# RDH11 – Uncharacterized protein in Gallus gallus [E1BTL3]

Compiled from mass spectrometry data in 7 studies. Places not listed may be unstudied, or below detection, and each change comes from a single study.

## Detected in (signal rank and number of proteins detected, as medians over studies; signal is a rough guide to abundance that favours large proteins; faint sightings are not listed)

- chondrogenic micromass culture: rank 990 of 5900 (1 study)
- brain: rank 2000 of 6300 (1 study)
- embryonic fibroblasts: rank 1400 of 2300 (1 study)
- liver: rank 2200 of 5300 (1 study)
- DT40 cells: rank 2000 of 4100 (1 study)
- midbrain: rank 2400 of 5800 (1 study)

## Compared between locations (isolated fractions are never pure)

- migrasomes (collagen) vs cell body [Gallus gallus embryo cells]: 1.6-fold higher (n=3)